## septin6 – Septin, Danio rerio

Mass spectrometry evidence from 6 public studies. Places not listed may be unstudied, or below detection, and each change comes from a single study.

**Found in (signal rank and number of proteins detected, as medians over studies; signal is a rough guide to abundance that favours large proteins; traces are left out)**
telencephalon — rank 280 of 700 (1 study)
embryo — rank 520 of 1500 (1 study)
medulla oblongata — rank 320 of 580 (1 study)
tectum and habenula — rank 360 of 720 (1 study)
sperm — rank 990 of 4700 (1 study)
PAC2 cells — rank 1900 of 6400 (1 study)
liver — rank 2800 of 5200 (1 study)

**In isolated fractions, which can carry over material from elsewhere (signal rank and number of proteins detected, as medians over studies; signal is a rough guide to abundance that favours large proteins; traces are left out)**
retina photoreceptors, outer segments — rank 230 of 1000 (1 study)